Arabidopsis thaliana DNA-directed RNA polymerases IV and V subunit 4 (NRPD4)

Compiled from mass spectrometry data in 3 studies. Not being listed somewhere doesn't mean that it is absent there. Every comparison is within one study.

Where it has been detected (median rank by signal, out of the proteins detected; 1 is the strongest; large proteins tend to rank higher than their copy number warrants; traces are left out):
  mature pollen: rank 1800 of 3700 (1 study)
  whole plant: rank 5400 of 10000 (1 study)

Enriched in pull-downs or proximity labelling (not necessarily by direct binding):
  NRPD1-3xFLAG pull-down vs nrpd1-3 mutant without tag — anti-FLAG pull-downs from flowers of Arabidopsis thaliana — quantified only in NRPD1 WT (n=3)